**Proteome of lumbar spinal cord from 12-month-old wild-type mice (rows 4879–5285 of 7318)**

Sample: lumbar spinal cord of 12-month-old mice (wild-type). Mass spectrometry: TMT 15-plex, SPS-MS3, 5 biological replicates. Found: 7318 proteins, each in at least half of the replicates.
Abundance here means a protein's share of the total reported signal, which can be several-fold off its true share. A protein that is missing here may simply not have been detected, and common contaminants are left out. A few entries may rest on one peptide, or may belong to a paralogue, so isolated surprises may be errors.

rank	gene	protein name	abundance (ppm)
4879	Wdr81	WD repeat-containing protein 81	8.6
4880	Degs1	Sphingolipid delta(4)-desaturase DES1	8.6
4881	Cnnm2	Metal transporter CNNM2	8.6
4882	Bag1	BAG family molecular chaperone regulator 1	8.6
4883	Rbck1	RanBP-type and C3HC4-type zinc finger-containing protein 1	8.6
4884	Mrps31	Small ribosomal subunit protein mS31	8.6
4885	Rps27l	Small ribosomal subunit protein eS27-like	8.6
4886	Zfyve27	Protrudin	8.6
4887	Far1	Fatty acyl-CoA reductase 1	8.5
4888	Nup88	Nuclear pore complex protein Nup88	8.5
4889	C2cd5	C2 domain-containing protein 5	8.5
4890	Apoh	Beta-2-glycoprotein 1	8.5
4891	Fadd	FAS-associated death domain protein	8.5
4892	Srsf12	Serine/arginine-rich splicing factor 12	8.5
4893	Pmvk	Phosphomevalonate kinase	8.5
4894	Rbm4b	RNA-binding protein 4B	8.5
4895	Card19	Caspase recruitment domain-containing protein 19	8.5
4896	Os9	Protein OS-9	8.5
4897	Rbm12	RNA-binding protein 12	8.5
4898	Mars2	Methionine--tRNA ligase, mitochondrial	8.5
4899	Snrk	SNF-related serine/threonine-protein kinase	8.5
4900	Clcn5	H(+)/Cl(-) exchange transporter 5	8.5
4901	Trim46	Tripartite motif-containing protein 46	8.5
4902	Tdrp	Testis development-related protein	8.4
4903	Olfm3	Noelin-3	8.4
4904	Serpina6	Corticosteroid-binding globulin	8.4
4905	Inppl1	Phosphatidylinositol 3,4,5-trisphosphate 5-phosphatase 2	8.4
4906	Gas2	Growth arrest-specific protein 2	8.4
4907	Cttnbp2nl	CTTNBP2 N-terminal-like protein	8.4
4908	Htatip2	Protein HTATIP2	8.4
4909	Pttg1ip	Pituitary tumor-transforming gene 1 protein-interacting protein	8.4
4910	Hmgn5	High mobility group nucleosome-binding domain-containing protein 5	8.4
4911	Mrpl19	Large ribosomal subunit protein bL19m	8.4
4912	Mrpl50	Large ribosomal subunit protein mL50	8.4
4913	Ipo11	Importin-11	8.4
4914	Shank3	SH3 and multiple ankyrin repeat domains protein 3	8.4
4915	Trmt2b	tRNA (uracil-5-)-methyltransferase homolog B	8.4
4916	Dipk1b	Divergent protein kinase domain 1B	8.4
4917	Cnih4	Protein cornichon homolog 4	8.4
4918	Cfap20	Cilia- and flagella-associated protein 20	8.4
4919	Exoc6	Exocyst complex component 6	8.4
4920	Inpp4b	Type II inositol 3,4-bisphosphate 4-phosphatase	8.3
4921	Aagab	Alpha- and gamma-adaptin-binding protein p34	8.3
4922	Adgrb3	Adhesion G protein-coupled receptor B3	8.3
4923	Dhh	Desert hedgehog protein	8.3
4924	Kcnq4	Potassium voltage-gated channel subfamily KQT member 4	8.3
4925	Itpr2	Inositol 1,4,5-trisphosphate-gated calcium channel ITPR2	8.3
4926	Spock3	Testican-3	8.3
4927	S100a8	Protein S100-A8	8.3
4928	Ctu1	Cytoplasmic tRNA 2-thiolation protein 1	8.3
4929	Prrt1	Proline-rich transmembrane protein 1	8.3
4930	Erap1	Endoplasmic reticulum aminopeptidase 1	8.3
4931	Zmiz1	Zinc finger MIZ domain-containing protein 1	8.3
4932	Nptxr	Neuronal pentraxin receptor	8.3
4933	Rnase4	Ribonuclease 4	8.3
4934	Dnajc16	DnaJ homolog subfamily C member 16	8.2
4935	Sestd1	SEC14 domain and spectrin repeat-containing protein 1	8.2
4936	Osbpl9	Oxysterol-binding protein-related protein 9	8.2
4937	Ppef1	Serine/threonine-protein phosphatase with EF-hands 1	8.2
4938	Mrpl21	Large ribosomal subunit protein bL21m	8.2
4939	Wdfy1	WD repeat and FYVE domain-containing protein 1	8.2
4940	Sytl2	Synaptotagmin-like protein 2	8.2
4941	Lclat1	Lysocardiolipin acyltransferase 1	8.2
4942	Hmg20b	SWI/SNF-related matrix-associated actin-dependent regulator of chromatin subfamily E member 1-related	8.2
4943	Mpv17l2	Mpv17-like protein 2	8.2
4944	Castor2	Cytosolic arginine sensor for mTORC1 subunit 2	8.2
4945	Fen1	Flap endonuclease 1	8.2
4946	F11r	Junctional adhesion molecule A	8.2
4947	Kcna4	Potassium voltage-gated channel subfamily A member 4	8.2
4948	Lgals3bp	Galectin-3-binding protein	8.1
4949	Ptgfrn	Prostaglandin F2 receptor negative regulator	8.1
4950	Selenop	Selenoprotein P	8.1
4951	Cnnm3	Metal transporter CNNM3	8.1
4952	Cnot9	CCR4-NOT transcription complex subunit 9	8.1
4953	Rhbdd2	Rhomboid domain-containing protein 2	8.1
4954	Slc7a1	High affinity cationic amino acid transporter 1	8.1
4955	Zdhhc14	Palmitoyltransferase ZDHHC14	8.1
4956	Antkmt	Adenine nucleotide translocase lysine N-methyltransferase	8.1
4957	Lifr	Leukemia inhibitory factor receptor	8.1
4958	Usp54	Ubiquitin carboxyl-terminal hydrolase 54	8
4959	Chn1	N-chimaerin	8
4960	Phactr4	Phosphatase and actin regulator 4	8
4961	Bicd2	Protein bicaudal D homolog 2	8
4962	Poldip3	Polymerase delta-interacting protein 3	8
4963	Pkn1	Serine/threonine-protein kinase N1	8
4964	Mtss1	Protein MTSS 1	8
4965	Atrn	Attractin	8
4966	Slc29a1	Equilibrative nucleoside transporter 1	8
4967	Ankle1	Ankyrin repeat and LEM domain-containing protein 1	8
4968	Nucb2	Nucleobindin-2	8
4969	Senp8	Sentrin-specific protease 8	7.9
4970	Nup107	Nuclear pore complex protein Nup107	7.9
4971	Prpf4	U4/U6 small nuclear ribonucleoprotein Prp4	7.9
4972	Mme	Neprilysin	7.9
4973	Rgs3	Regulator of G-protein signaling 3	7.9
4974	Anapc4	Anaphase-promoting complex subunit 4	7.9
4975	Ccdc85a	Coiled-coil domain-containing protein 85A	7.9
4976	Nubpl	Iron-sulfur cluster transfer protein NUBPL	7.9
4977	Lemd3	Inner nuclear membrane protein Man1	7.9
4978	Kit	Mast/stem cell growth factor receptor Kit	7.9
4979	Cpne5	Copine-5	7.9
4980	Mrpl10	Large ribosomal subunit protein uL10m	7.9
4981	Cep41	Centrosomal protein of 41 kDa	7.9
4982	Txnrd3	Thioredoxin reductase 3	7.9
4983	Emilin2	EMILIN-2	7.9
4984	Pcif1	mRNA (2'-O-methyladenosine-N(6)-)-methyltransferase	7.8
4985	Map4k5	Mitogen-activated protein kinase kinase kinase kinase 5	7.8
4986	Tle1	Transducin-like enhancer protein 1	7.8
4987	Tmod3	Tropomodulin-3	7.8
4988	Cog5	Conserved oligomeric Golgi complex subunit 5	7.8
4989	Noct	Nocturnin	7.8
4990	Rigi	Antiviral innate immune response receptor RIG-I	7.8
4991	Rnf157	E3 ubiquitin ligase Rnf157	7.8
4992	Ptgis	Prostacyclin synthase	7.8
4993	Vrk1	Serine/threonine-protein kinase VRK1	7.8
4994	Zc3h18	Zinc finger CCCH domain-containing protein 18	7.8
4995	Tspan31	Tetraspanin-31	7.8
4996	Vezt	Vezatin	7.8
4997	U2surp	U2 snRNP-associated SURP motif-containing protein	7.8
4998	Igfbp6	Insulin-like growth factor-binding protein 6	7.8
4999	Gatad2b	Transcriptional repressor p66-beta	7.8
5000	Naalad2	N-acetylated-alpha-linked acidic dipeptidase 2	7.8
5001	Mrpl23	Large ribosomal subunit protein uL23m	7.8
5002	Ppip5k1	Inositol hexakisphosphate and diphosphoinositol-pentakisphosphate kinase 1	7.8
5003	Usp39	Ubiquitin carboxyl-terminal hydrolase 39	7.8
5004	Dtnb	Dystrobrevin beta	7.8
5005	Slc24a3	Sodium/potassium/calcium exchanger 3	7.8
5006	Matk	Megakaryocyte-associated tyrosine-protein kinase	7.7
5007	Lamtor3	Ragulator complex protein LAMTOR3	7.7
5008	Polr2h	DNA-directed RNA polymerases I, II, and III subunit RPABC3	7.7
5009	Ptdss1	Phosphatidylserine synthase 1	7.7
5010	Mix23	Protein MIX23	7.7
5011	Abhd17a	Alpha/beta hydrolase domain-containing protein 17A	7.7
5012	Pltp	Phospholipid transfer protein	7.7
5013	Anapc5	Anaphase-promoting complex subunit 5	7.7
5014	Ppp1r16b	Protein phosphatase 1 regulatory inhibitor subunit 16B	7.7
5015	Zdhhc5	Palmitoyltransferase ZDHHC5	7.7
5016	Fam168a	Protein FAM168A	7.7
5017	Rassf2	Ras association domain-containing protein 2	7.6
5018	Ctsh	Pro-cathepsin H	7.6
5019	Ednrb	Endothelin receptor type B	7.6
5020	Wdr12	Ribosome biogenesis protein WDR12	7.6
5021	Mul1	Mitochondrial ubiquitin ligase activator of NFKB 1	7.6
5022	Dym	Dymeclin	7.6
5023	Etfrf1	Electron transfer flavoprotein regulatory factor 1	7.6
5024	Dtx3	Probable E3 ubiquitin-protein ligase DTX3	7.6
5025	Chd2	Chromodomain-helicase-DNA-binding protein 2	7.6
5026	Inpp5e	Phosphatidylinositol polyphosphate 5-phosphatase type IV	7.6
5027	Fastkd2	FAST kinase domain-containing protein 2, mitochondrial	7.6
5028	Prrc2b	Protein PRRC2B	7.6
5029	Poglut3	Protein O-glucosyltransferase 3	7.6
5030	Inpp5b	Type II inositol 1,4,5-trisphosphate 5-phosphatase	7.5
5031	Rnf126	E3 ubiquitin-protein ligase RNF126	7.5
5032	Gtf2b	Transcription initiation factor IIB	7.5
5033	Sh3pxd2b	SH3 and PX domain-containing protein 2B	7.5
5034	Rcsd1	CapZ-interacting protein	7.5
5035	Rac3	Ras-related C3 botulinum toxin substrate 3	7.5
5036	Dhrs13	Dehydrogenase/reductase SDR family member 13	7.5
5037	Esam	Endothelial cell-selective adhesion molecule	7.5
5038	Gls2	Glutaminase liver isoform, mitochondrial	7.5
5039	Ferry3	FERRY endosomal RAB5 effector complex subunit 3	7.5
5040	Spata31g1	Spermatogenesis-associated protein 31G1	7.5
5041	Sgcb	Beta-sarcoglycan	7.5
5042	Tmem41a	Transmembrane protein 41A	7.5
5043	Cacna1e	Voltage-dependent R-type calcium channel subunit alpha-1E	7.5
5044	Il33	Interleukin-33	7.5
5045	Prkaa2	5'-AMP-activated protein kinase catalytic subunit alpha-2	7.5
5046	Gpr62	G-protein coupled receptor 62	7.5
5047	Sec16a	Protein transport protein Sec16A	7.5
5048	Mmaa	Methylmalonic aciduria type A homolog, mitochondrial	7.5
5049	Kash5	Protein KASH5	7.5
5050	Cog3	Conserved oligomeric Golgi complex subunit 3	7.5
5051	Borcs6	BLOC-1-related complex subunit 6	7.4
5052	Ubap2	Ubiquitin-associated protein 2	7.4
5053	Ddx21	Nucleolar RNA helicase 2	7.4
5054	Nars2	Asparaginyl-tRNA synthetase	7.4
5055	Apbb1ip	Amyloid beta A4 precursor protein-binding family B member 1-interacting protein	7.4
5056	Tfcp2	Alpha-globin transcription factor CP2	7.4
5057	Tns2	Tensin-2	7.4
5058	Sgce	Epsilon-sarcoglycan	7.4
5059	Vps37c	Vacuolar protein sorting-associated protein 37C	7.4
5060	Entpd1	Ectonucleoside triphosphate diphosphohydrolase 1	7.4
5061	Rabl3	Rab-like protein 3	7.4
5062	Lsm14b	Protein LSM14 homolog B	7.4
5063	Ankrd40	Ankyrin repeat domain-containing protein 40	7.4
5064	Map2k5	Dual specificity mitogen-activated protein kinase kinase 5	7.4
5065	Xylb	Xylulose kinase	7.4
5066	Dlgap2	Disks large-associated protein 2	7.4
5067	Atg2a	Autophagy-related protein 2 homolog A	7.4
5068	Bicd1	Protein bicaudal D homolog 1	7.4
5069	Cacnb1	Voltage-dependent L-type calcium channel subunit beta-1	7.4
5070	Slc18a2	Synaptic vesicular amine transporter	7.4
5071	Bcl7b	B-cell CLL/lymphoma 7 protein family member B	7.4
5072	Eef1akmt2	EEF1A lysine methyltransferase 2	7.4
5073	Anapc1	Anaphase-promoting complex subunit 1	7.4
5074	Cog4	Conserved oligomeric Golgi complex subunit 4	7.4
5075	Cerk	Ceramide kinase	7.4
5076	Mfap1a	Microfibrillar-associated protein 1A	7.3
5077	Sipa1l3	Signal-induced proliferation-associated 1-like protein 3	7.3
5078	Comp	Cartilage oligomeric matrix protein	7.3
5079	Lrrc49	Leucine-rich repeat-containing protein 49	7.3
5080	Cep97	Centrosomal protein of 97 kDa	7.3
5081	Nrp2	Neuropilin-2	7.3
5082	Hipk1	Homeodomain-interacting protein kinase 1	7.3
5083	Ankib1	Ankyrin repeat and IBR domain-containing protein 1	7.3
5084	Hykk	Hydroxylysine kinase	7.3
5085	Lrrfip1	Leucine-rich repeat flightless-interacting protein 1	7.3
5086	Als2	Alsin	7.3
5087	Hypk	Huntingtin-interacting protein K	7.2
5088	Atg4d	Cysteine protease ATG4D	7.2
5089	Gramd1c	Protein Aster-C	7.2
5090	Adgrl2	Adhesion G protein-coupled receptor L2	7.2
5091	Grb10	Growth factor receptor-bound protein 10	7.2
5092	Pdcl3	Phosducin-like protein 3	7.2
5093	Ppp1r12b	Protein phosphatase 1 regulatory subunit 12B	7.2
5094	H1-1	Histone H1.1	7.2
5095	Fam3c	Protein FAM3C	7.2
5096	Fbxw11	F-box/WD repeat-containing protein 11	7.2
5097	Dis3	Exosome complex exonuclease RRP44	7.2
5098	Ogfod1	Prolyl 3-hydroxylase OGFOD1	7.2
5099	Adck5	Uncharacterized aarF domain-containing protein kinase 5	7.2
5100	Ndufa1	NADH dehydrogenase [ubiquinone] 1 alpha subcomplex subunit 1	7.2
5101	Znf207	BUB3-interacting and GLEBS motif-containing protein ZNF207	7.2
5102	Nxf1	Nuclear RNA export factor 1	7.2
5103	Grik2	Glutamate receptor ionotropic, kainate 2	7.2
5104	Nudt16l1	Tudor-interacting repair regulator protein	7.2
5105	Phospho2	Pyridoxal phosphate phosphatase PHOSPHO2	7.2
5106	Stk4	Serine/threonine-protein kinase 4	7.2
5107	Ctnnbl1	Beta-catenin-like protein 1	7.2
5108	Prkcq	Protein kinase C theta type	7.1
5109	Cacna1b	Voltage-dependent N-type calcium channel subunit alpha-1B	7.1
5110	Golga1	Golgin subfamily A member 1	7.1
5111	Fam171b	Protein FAM171B	7.1
5112	Gpr162	Probable G-protein coupled receptor 162	7.1
5113	Synpo	Synaptopodin	7.1
5114	Fer	Tyrosine-protein kinase Fer	7.1
5115	Mrps17	Small ribosomal subunit protein uS17m	7.1
5116	Mcf2l	Guanine nucleotide exchange factor DBS	7.1
5117	Sanbr	SANT and BTB domain regulator of class switch recombination	7.1
5118	Dync2i2	Cytoplasmic dynein 2 intermediate chain 2	7.1
5119	Rem2	GTP-binding protein REM 2	7.1
5120	Snx7	Sorting nexin-7	7
5121	Tbc1d7	TBC1 domain family member 7	7
5122	Pxk	PX domain-containing protein kinase-like protein	7
5123	Abcg4	ATP-binding cassette subfamily G member 4	7
5124	Aasdhppt	L-aminoadipate-semialdehyde dehydrogenase-phosphopantetheinyl transferase	7
5125	Aldh16a1	Aldehyde dehydrogenase family 16 member A1	7
5126	Adcyap1	Pituitary adenylate cyclase-activating polypeptide	7
5127	Wipi1	WD repeat domain phosphoinositide-interacting protein 1	7
5128	Mrpl20	Large ribosomal subunit protein bL20m	7
5129	Epb41l4b	Band 4.1-like protein 4B	7
5130	Khdrbs2	KH domain-containing, RNA-binding, signal transduction-associated protein 2	7
5131	Ptrhd1	Putative peptidyl-tRNA hydrolase PTRHD1	7
5132	Sh2d5	SH2 domain-containing protein 5	7
5133	Rbfox1	RNA binding protein fox-1 homolog 1	7
5134	Gbp6	Guanylate-binding protein 6	7
5135	Eif4e2	Eukaryotic translation initiation factor 4E type 2	7
5136	B4gat1	Beta-1,4-glucuronyltransferase 1	7
5137	Actl6a	Actin-like protein 6A	7
5138	Otud4	OTU domain-containing protein 4	7
5139	Ulk3	Serine/threonine-protein kinase ULK3	7
5140	Tfb1m	Dimethyladenosine transferase 1, mitochondrial	6.9
5141	Polr3c	DNA-directed RNA polymerase III subunit RPC3	6.9
5142	Lima1	LIM domain and actin-binding protein 1	6.9
5143	Srp19	Signal recognition particle 19 kDa protein	6.9
5144	Herc4	Probable E3 ubiquitin-protein ligase HERC4	6.9
5145	Purg	Purine-rich element-binding protein gamma	6.9
5146	Hk2	Hexokinase-2	6.9
5147	Aga	N(4)-(beta-N-acetylglucosaminyl)-L-asparaginase	6.9
5148	Abcb6	ATP-binding cassette sub-family B member 6	6.9
5149	Pgbd5	PiggyBac transposable element-derived protein 5	6.9
5150	Plekha7	Pleckstrin homology domain-containing family A member 7	6.9
5151	Apob	Apolipoprotein B-100	6.9
5152	Lipt2	Octanoyl-[acyl-carrier-protein]:protein N-octanoyltransferase LIPT2, mitochondrial	6.9
5153	Abcb10	ATP-binding cassette sub-family B member 10, mitochondrial	6.9
5154	Grwd1	Glutamate-rich WD repeat-containing protein 1	6.9
5155	Myo9a	Unconventional myosin-IXa	6.8
5156	Cdh6	Cadherin-6	6.8
5157	Pf4	Platelet factor 4	6.8
5158	Mrpl55	Large ribosomal subunit protein mL55	6.8
5159	Stxbp2	Syntaxin-binding protein 2	6.8
5160	Ndufaf6	NADH dehydrogenase (ubiquinone) complex I, assembly factor 6	6.8
5161	Nudt19	Acyl-coenzyme A diphosphatase NUDT19	6.8
5162	Pipox	Peroxisomal sarcosine oxidase	6.8
5163	Q9CWU4	UPF0690 protein C1orf52 homolog	6.8
5164	Insc	Protein inscuteable homolog	6.8
5165	Top3b	DNA topoisomerase 3-beta-1	6.8
5166	Smarce1	SWI/SNF-related matrix-associated actin-dependent regulator of chromatin subfamily E member 1	6.8
5167	Cnst	Consortin	6.8
5168	Abcc1	Multidrug resistance-associated protein 1	6.8
5169	Dmac1	Distal membrane-arm assembly complex protein 1	6.7
5170	Arap1	Arf-GAP with Rho-GAP domain, ANK repeat and PH domain-containing protein 1	6.7
5171	Gla	Alpha-galactosidase A	6.7
5172	Fut8	Alpha-(1,6)-fucosyltransferase	6.7
5173	Trir	Telomerase RNA component interacting RNase	6.7
5174	Urm1	Ubiquitin-related modifier 1	6.7
5175	Tmsb4x	Thymosin beta-4	6.7
5176	Gramd1b	Protein Aster-B	6.7
5177	Dph7	Diphthine methyltransferase	6.7
5178	Rnf13	E3 ubiquitin-protein ligase RNF13	6.7
5179	Lias	Lipoyl synthase, mitochondrial	6.7
5180	Znf385a	Zinc finger protein 385A	6.7
5181	Impa2	Inositol monophosphatase 2	6.7
5182	Xrn1	5'-3' exoribonuclease 1	6.7
5183	Elovl1	Very long chain fatty acid elongase 1	6.7
5184	Dus3l	tRNA-dihydrouridine(47) synthase [NAD(P)(+)]-like	6.7
5185	Atxn3	Ataxin-3	6.7
5186	Stard5	StAR-related lipid transfer protein 5	6.7
5187	Fermt3	Fermitin family homolog 3	6.7
5188	Nr3c1	Glucocorticoid receptor	6.6
5189	Ube2b	Ubiquitin-conjugating enzyme E2 B	6.6
5190	Fam20b	Glycosaminoglycan xylosylkinase	6.6
5191	Aatk	Serine/threonine-protein kinase LMTK1	6.6
5192	Sun1	SUN domain-containing protein 1	6.6
5193	Xpo4	Exportin-4	6.6
5194	Kif1c	Kinesin-like protein KIF1C	6.6
5195	Pi4kb	Phosphatidylinositol 4-kinase beta	6.6
5196	Fndc3a	Fibronectin type-III domain-containing protein 3A	6.6
5197	Stk10	Serine/threonine-protein kinase 10	6.6
5198	Phyh	Phytanoyl-CoA dioxygenase, peroxisomal	6.6
5199	Th	Tyrosine 3-monooxygenase	6.6
5200	Fig4	Polyphosphoinositide phosphatase	6.6
5201	Fgf2	Fibroblast growth factor 2	6.6
5202	Il18	Interleukin-18	6.6
5203	Rassf8	Ras association domain-containing protein 8	6.6
5204	Timm8b	Mitochondrial import inner membrane translocase subunit Tim8 B	6.6
5205	Nup35	Nucleoporin NUP35	6.6
5206	Dennd4b	DENN domain-containing protein 4B	6.6
5207	Mta1	Metastasis-associated protein MTA1	6.6
5208	Hexim1	Protein HEXIM1	6.6
5209	Osbpl11	Oxysterol-binding protein-related protein 11	6.5
5210	Pet100	Protein PET100 homolog, mitochondrial	6.5
5211	Osbpl3	Oxysterol-binding protein-related protein 3	6.5
5212	Cdc34	Ubiquitin-conjugating enzyme E2 R1	6.5
5213	Ube3b	Ubiquitin-protein ligase E3B	6.5
5214	Hgsnat	Heparan-alpha-glucosaminide N-acetyltransferase	6.5
5215	Golim4	Golgi integral membrane protein 4	6.5
5216	Dnajc2	DnaJ homolog subfamily C member 2	6.5
5217	Fbxo45	F-box/SPRY domain-containing protein 1	6.5
5218	Slc25a31	ADP/ATP translocase 4	6.5
5219	Gstm4	Glutathione S-transferase Mu 4	6.5
5220	Men1	Menin	6.5
5221	Lrig1	Leucine-rich repeats and immunoglobulin-like domains protein 1	6.5
5222	Serf2	Small EDRK-rich factor 2	6.5
5223	Prkcz	Protein kinase C zeta type	6.5
5224	Ano4	Anoctamin-4	6.5
5225	Strbp	Spermatid perinuclear RNA-binding protein	6.5
5226	Usp30	Ubiquitin carboxyl-terminal hydrolase 30	6.5
5227	Bckdhb	2-oxoisovalerate dehydrogenase subunit beta, mitochondrial	6.5
5228	Baz2a	Bromodomain adjacent to zinc finger domain protein 2A	6.4
5229	Trpv1	Transient receptor potential cation channel subfamily V member 1	6.4
5230	Ssu72	RNA polymerase II subunit A C-terminal domain phosphatase SSU72	6.4
5231	Ptgr1	Prostaglandin reductase 1	6.4
5232	Plpp1	Phospholipid phosphatase 1	6.4
5233	Wwp2	NEDD4-like E3 ubiquitin-protein ligase WWP2	6.4
5234	Slc35g2	Solute carrier family 35 member G2	6.4
5235	Elac2	Zinc phosphodiesterase ELAC protein 2	6.4
5236	Mgrn1	E3 ubiquitin-protein ligase MGRN1	6.4
5237	Gas2l1	GAS2-like protein 1	6.4
5238	Cmip	C-Maf-inducing protein	6.4
5239	Ephb1	Ephrin type-B receptor 1	6.4
5240	Sema6d	Semaphorin-6D	6.4
5241	Pdgfrb	Platelet-derived growth factor receptor beta	6.4
5242	Cpsf2	Cleavage and polyadenylation specificity factor subunit 2	6.4
5243	Slirp	SRA stem-loop-interacting RNA-binding protein, mitochondrial	6.4
5244	Supt6h	Transcription elongation factor SPT6	6.4
5245	Tspan14	Tetraspanin-14	6.3
5246	Fbln5	Fibulin-5	6.3
5247	Bcas2	Pre-mRNA-splicing factor SPF27	6.3
5248	Fam193a	Protein FAM193A	6.3
5249	Pdcd4	Programmed cell death protein 4	6.3
5250	Shc3	SHC-transforming protein 3	6.3
5251	Nup160	Nuclear pore complex protein Nup160	6.3
5252	P4htm	Transmembrane prolyl 4-hydroxylase	6.3
5253	Arl10	ADP-ribosylation factor-like protein 10	6.3
5254	Dnal1	Dynein axonemal light chain 1	6.3
5255	Fhod1	FH1/FH2 domain-containing protein 1	6.3
5256	Pank1	Pantothenate kinase 1	6.3
5257	Ube2e2	Ubiquitin-conjugating enzyme E2 E2	6.3
5258	Tlcd1	TLC domain-containing protein 1	6.2
5259	Rictor	Rapamycin-insensitive companion of mTOR	6.2
5260	Echdc2	Enoyl-CoA hydratase domain-containing protein 2, mitochondrial	6.2
5261	Map4k3	Mitogen-activated protein kinase kinase kinase kinase 3	6.2
5262	Rcan1	Calcipressin-1	6.2
5263	Txndc15	Thioredoxin domain-containing protein 15	6.2
5264	Synj2	Synaptojanin-2	6.2
5265	Mospd2	Motile sperm domain-containing protein 2	6.2
5266	Dgkd	Diacylglycerol kinase delta	6.2
5267	Magee1	Melanoma-associated antigen E1	6.2
5268	P01878	Ig alpha chain C region	6.2
5269	Ntan1	Protein N-terminal asparagine amidohydrolase	6.2
5270	Pycard	Apoptosis-associated speck-like protein containing a CARD	6.2
5271	Tmem126b	Complex I assembly factor TMEM126B, mitochondrial	6.2
5272	Eif2d	Eukaryotic translation initiation factor 2D	6.2
5273	Ttbk2	Tau-tubulin kinase 2	6.2
5274	Gnpnat1	Glucosamine 6-phosphate N-acetyltransferase	6.2
5275	Tgfb1i1	Transforming growth factor beta-1-induced transcript 1 protein	6.2
5276	Lrch1	Leucine-rich repeat and calponin homology domain-containing protein 1	6.2
5277	Grm8	Metabotropic glutamate receptor 8	6.2
5278	Ddr1	Epithelial discoidin domain-containing receptor 1	6.2
5279	Robo2	Roundabout homolog 2	6.2
5280	Gtf2f2	General transcription factor IIF subunit 2	6.1
5281	Mrtfb	Myocardin-related transcription factor B	6.1
5282	Hmbox1	Homeobox-containing protein 1	6.1
5283	Ivns1abp	Influenza virus NS1A-binding protein homolog	6.1
5284	Lgals8	Galectin-8	6.1
5285	Kctd10	BTB/POZ domain-containing adapter for CUL3-mediated RhoA degradation protein 3	6.1